== KHDRBS1 KH domain-containing, RNA-binding, signal transduction-associated protein 1 in Gallus gallus ==

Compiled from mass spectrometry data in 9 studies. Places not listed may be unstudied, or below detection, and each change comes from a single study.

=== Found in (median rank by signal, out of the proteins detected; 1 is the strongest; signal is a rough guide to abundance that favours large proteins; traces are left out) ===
chondrogenic micromass culture | #500 of 5900 (1 study)
midbrain | #870 of 5800 (1 study)
brain | #1100 of 6300 (1 study)
DT40 cells | #1100 of 5100 (2 studies, 1100 to 1200)
bursa of Fabricius (Gallus gallus with Reticuloendotheliosis virus) | #1500 of 5600 (1 study)
liver | #2000 of 5300 (1 study)
DF-1 cells (Gallus gallus with Infectious bursal disease virus) | #1600 of 2900 (1 study)
DF-1 cells | #1700 of 2800 (1 study)

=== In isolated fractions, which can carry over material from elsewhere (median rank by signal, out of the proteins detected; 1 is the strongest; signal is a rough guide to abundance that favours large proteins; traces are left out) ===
DT40 cells, chromatin | #220 of 4200 (1 study)

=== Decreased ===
day 15 vs day 1 of chondrogenic culture [chondrogenic micromass cultures from chicken embryonic limb bud chondroprogenitor cells]: 3.4-fold (n=3)
day 6 vs day 1 of chondrogenic culture [chondrogenic micromass cultures from chicken embryonic limb bud chondroprogenitor cells]: 2-fold (n=3)

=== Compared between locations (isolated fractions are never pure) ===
migrasomes (collagen) vs cell body [Gallus gallus embryo cells]: 2.7-fold lower (n=3)
migrasomes (trypsin) vs cell body [Gallus gallus embryo cells]: 3.3-fold lower (n=2)